**Peptide-level protein identifications in the ventral nerve cord of the mealworm beetle Tenebrio molitor**

Ventral nerve cords, the chain of ganglia running along the belly of the insect, were dissected from mealworm beetles (Tenebrio molitor) and extracted for peptidomics. Peptides were analysed by liquid chromatography–tandem mass spectrometry and matched to sequences from the beetle's own nervous-system transcriptome. The work surveyed neuropeptides and peptide hormones, which are cut from larger precursor proteins and often modified, for example by C-terminal amidation.

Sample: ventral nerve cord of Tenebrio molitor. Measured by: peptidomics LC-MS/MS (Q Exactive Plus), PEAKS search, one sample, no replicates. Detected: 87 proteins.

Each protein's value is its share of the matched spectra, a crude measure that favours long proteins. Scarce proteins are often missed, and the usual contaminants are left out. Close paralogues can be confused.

| Rank | Gene | Protein | Amount (%) |
| --- | --- | --- | --- |
| 1 | A0A0K1YW83 | Carboxylic ester hydrolase | 9.3 |
| 2 | GEV33_013914 | Uncharacterized protein | 2.7 |
| 3 | GEV33_009626 | Spectrin alpha chain | 2.3 |
| 4 | GEV33_013695 | Fructose-bisphosphate aldolase | 2 |
| 5 | GEV33_007948 | glyceraldehyde-3-phosphate dehydrogenase (phosphorylating) | 1.9 |
| 6 | GSTs2 | glutathione transferase | 1.7 |
| 7 | GEV33_007176 | (S)-3-amino-2-methylpropionate transaminase | 1.7 |
| 8 | GEV33_010106 | Fatty acid-binding protein, muscle | 1.7 |
| 9 | GEV33_014302 | Apolipophorin | 1.6 |
| 10 | GEV33_010888 | Citrate synthase | 1.6 |
| 11 | GEV33_002943 | ATP synthase subunit alpha | 1.4 |
| 12 | GEV33_014417 | Proline dehydrogenase 1, mitochondrial | 1.4 |
| 13 | GEV33_006539 | Malate dehydrogenase, mitochondrial | 1.4 |
| 14 | GEV33_012193 | Basement membrane-specific heparan sulfate proteoglycan core protein | 1.3 |
| 15 | GEV33_002862 | Peroxiredoxin-5 | 1.3 |
| 16 | GEV33_002357 | Uncharacterized protein | 1.3 |
| 17 | GEV33_014433 | NADP-dependent oxidoreductase domain-containing protein | 1.3 |
| 18 | GEV33_012093 | Multifunctional fusion protein | 1.1 |
| 19 | GEV33_012098 | NEDD8 carrier protein | 1.1 |
| 20 | GEV33_012899 | Voltage-dependent anion-selective channel | 1.1 |
| 21 | GEV33_009375 | Probable methylmalonate-semialdehyde/malonate-semialdehyde dehydrogenase [acylating], mitochondrial | 1 |
| 22 | GEV33_010636 | Malic enzyme | 1 |
| 23 | GEV33_008295 | ATP synthase subunit beta | 1 |
| 24 | GEV33_010743 | Uncharacterized protein | 1 |
| 25 | GEV33_007756 | Elongation factor 1-alpha | 1 |
| 26 | GEV33_008852 | Ankyrin-3 | 1 |
| 27 | GEV33_004642 | Cytochrome c oxidase subunit 5A, mitochondrial | 1 |
| 28 | GEV33_008774 | Pyruvate kinase | 0.86 |
| 29 | GEV33_014167 | Enoyl reductase (ER) domain-containing protein | 0.86 |
| 30 | GEV33_009815 | 2-(3-amino-3-carboxypropyl)histidine synthase subunit 1 | 0.86 |
| 31 | A0A977SQ96 | Neuropeptide-like1 | 0.86 |
| 32 | GEV33_011676 | superoxide dismutase | 0.86 |
| 33 | GEV33_003184 | Uncharacterized protein | 0.72 |
| 34 | GEV33_003663 | arginine kinase | 0.72 |
| 35 | GEV33_002634 | peptidylamidoglycolate lyase | 0.72 |
| 36 | GEV33_003106 | Chemosensory protein CSP9 mRNA | 0.72 |
| 37 | GEV33_003894 | Enolase | 0.72 |
| 38 | GEV33_011733 | Fibronectin type-III domain-containing protein | 0.72 |
| 39 | GEV33_006472 | Uncharacterized protein | 0.72 |
| 40 | GEV33_006505 | 10 kDa heat shock protein, mitochondrial | 0.72 |
| 41 | GEV33_011187 | ATP synthase subunit gamma | 0.72 |
| 42 | GEV33_011789 | DNA sliding clamp PCNA | 0.72 |
| 43 | GEV33_012579 | Catalase core domain-containing protein | 0.72 |
| 44 | GEV33_015121 | Uncharacterized protein | 0.72 |
| 45 | GEV33_008110 | SHSP domain-containing protein | 0.72 |
| 46 | GEV33_004641 | Uncharacterized protein | 0.57 |
| 47 | GEV33_002457 | Ubiquitin-conjugating enzyme E2 H | 0.57 |
| 48 | GEV33_013200 | Acetyl-CoA hydrolase | 0.57 |
| 49 | GEV33_002989 | Spectrin beta chain, non-erythrocytic 2 | 0.57 |
| 50 | GEV33_012544 | peptidylprolyl isomerase | 0.57 |
| 51 | GEV33_005226 | ATP synthase subunit d, mitochondrial | 0.57 |
| 52 | GEV33_008956 | Moesin/ezrin/radixin homolog 1 | 0.57 |
| 53 | GEV33_013577 | Ubiquitin-ribosomal protein eL40 fusion protein | 0.57 |
| 54 | GEV33_014211 | V-type proton ATPase subunit C | 0.57 |
| 55 | GEV33_008709 | Na(+)/K(+)-exchanging ATPase | 0.57 |
| 56 | GEV33_010561 | GH18 domain-containing protein | 0.57 |
| 57 | GEV33_011157 | Dynamin | 0.57 |
| 58 | GEV33_010973 | H(+)-transporting two-sector ATPase | 0.57 |
| 59 | GEV33_011357 | Malate dehydrogenase | 0.57 |
| 60 | GEV33_014075 | DNA-directed RNA polymerase subunit beta | 0.57 |
| 61 | A0A1Y0AWM5 | Aquaporin 1 | 0.57 |
| 62 | GEV33_008428 | glutamine--tRNA ligase | 0.57 |
| 63 | GEV33_005466 | 3-hydroxyacyl-CoA dehydrogenase | 0.43 |
| 64 | GEV33_010428 | FAS1 domain-containing protein | 0.43 |
| 65 | GEV33_008988 | AMP-dependent synthetase/ligase domain-containing protein | 0.43 |
| 66 | GEV33_006598 | Cytochrome c oxidase subunit 4 | 0.43 |
| 67 | GEV33_013639 | Uncharacterized protein | 0.43 |
| 68 | A0A977SQY8 | NVP-like peptide | 0.43 |
| 69 | GEV33_002812 | BRO1 domain-containing protein | 0.43 |
| 70 | A0A977SQ94 | Periplaneta neuropeptide-like | 0.43 |
| 71 | A0A977SQC6 | Pyrokinin | 0.43 |
| 72 | GEV33_011488 | peptidylprolyl isomerase | 0.43 |
| 73 | GEV33_002332 | Very long-chain specific acyl-CoA dehydrogenase, mitochondrial | 0.43 |
| 74 | GEV33_012632 | Tubulin beta chain | 0.43 |
| 75 | GEV33_013724 | Succinate--CoA ligase | 0.43 |
| 76 | GEV33_006239 | Tropomodulin | 0.43 |
| 77 | GEV33_007113 | Vitellogenin | 0.43 |
| 78 | GEV33_008799 | Aminopeptidase | 0.43 |
| 79 | GEV33_009789 | GPI inositol-deacylase | 0.43 |
| 80 | GEV33_010552 | 15-hydroxyprostaglandin dehydrogenase | 0.43 |
| 81 | GEV33_011180 | Aspartate aminotransferase | 0.43 |
| 82 | GEV33_007021 | Short/branched chain specific acyl-CoA dehydrogenase, mitochondrial | 0.43 |
| 83 | GEV33_012327 | Heat shock 70 kDa protein cognate 4 | 0.43 |
| 84 | GEV33_013237 | Kinesin-like protein unc-104 | 0.43 |
| 85 | GEV33_012986 | Fascin-like domain-containing protein | 0.43 |
| 86 | GEV33_014350 | N-acyl-aliphatic-L-amino acid amidohydrolase | 0.43 |
| 87 | GEV33_008900 | Rab GDP dissociation inhibitor | 0.43 |

Frequently matched proteins include abundant metabolic and mitochondrial enzymes such as fructose-bisphosphate aldolase, glyceraldehyde-3-phosphate dehydrogenase, citrate synthase and ATP synthase subunits, though the largest share goes to a carboxylic ester hydrolase. This pattern is typical of neural peptide extracts, where breakdown fragments of abundant cellular proteins sit alongside neuropeptide precursors such as Neuropeptide-like1 and NVP-like peptide and the amidating enzyme peptidylamidoglycolate lyase. Values are shares of matched spectra, not amounts, and they weight proteins by how readily they yield detectable peptides as well as by abundance. Apolipophorin, a lipid carrier of the hemolymph, likely comes partly from hemolymph bathing the tissue.